FYV4, Small ribosomal subunit protein mS41, Candida albicans

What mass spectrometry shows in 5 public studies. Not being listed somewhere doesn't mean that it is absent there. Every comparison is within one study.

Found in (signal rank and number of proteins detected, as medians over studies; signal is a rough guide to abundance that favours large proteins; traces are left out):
* cultured cells; #1700 of 3600 (3 studies, 1200 to 1800)
* bone marrow-derived macrophages (Mus musculus with Candida albicans); #4900 of 9300 (1 study)

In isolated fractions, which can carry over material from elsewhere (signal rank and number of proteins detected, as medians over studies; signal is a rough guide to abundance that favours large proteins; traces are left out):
* cultured cells, mitochondria; #600 of 2000 (1 study)